TGGT1_297880 Dense granule protein DG32, Toxoplasma gondii

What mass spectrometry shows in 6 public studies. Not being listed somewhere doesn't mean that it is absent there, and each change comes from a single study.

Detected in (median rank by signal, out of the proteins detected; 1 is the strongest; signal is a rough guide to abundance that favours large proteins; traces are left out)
- cultured cells: #360 of 2600 (1 study)
- tachyzoites: #840 of 4400 (3 studies, 650 to 1300)

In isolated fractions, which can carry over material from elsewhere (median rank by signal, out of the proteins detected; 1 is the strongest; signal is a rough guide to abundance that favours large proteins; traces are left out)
- tachyzoites, secreted proteins: #68 of 610 (1 study)
- tachyzoites, vesicle-depleted supernatant: #140 of 510 (1 study)

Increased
- Toxoplasma gondii infection vs uninfected [cultured human cells]: quantified only in infected (n=6)